# T-complex protein 1 subunit delta (CG5525), Drosophila melanogaster

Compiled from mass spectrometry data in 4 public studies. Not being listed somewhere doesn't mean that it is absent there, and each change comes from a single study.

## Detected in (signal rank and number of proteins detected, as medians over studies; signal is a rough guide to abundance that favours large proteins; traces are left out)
* S2R+ cells; rank 130 of 4200 (1 study)
* whole body; rank 340 of 3100 (1 study)
* male accessory gland; rank 760 of 1500 (1 study)
* female reproductive tract; rank 870 of 1700 (1 study)

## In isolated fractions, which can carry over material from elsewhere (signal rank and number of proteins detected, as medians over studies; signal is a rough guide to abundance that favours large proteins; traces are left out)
* S2 cells, lipid droplets; rank 360 of 4100 (1 study)